Title: Gallus gallus LRCH2 (Calponin-homology (CH) domain-containing protein)

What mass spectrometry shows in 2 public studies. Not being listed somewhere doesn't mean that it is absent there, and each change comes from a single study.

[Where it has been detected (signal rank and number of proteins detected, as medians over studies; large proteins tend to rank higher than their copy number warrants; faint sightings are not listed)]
brain | #2400 of 6300 (1 study)
chondrogenic micromass culture | #3400 of 5900 (1 study)

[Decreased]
chondrogenic micromass cultures from chicken embryonic limb bud chondroprogenitor cells; day 6 vs day 1 of chondrogenic culture: 1.7× (n=3)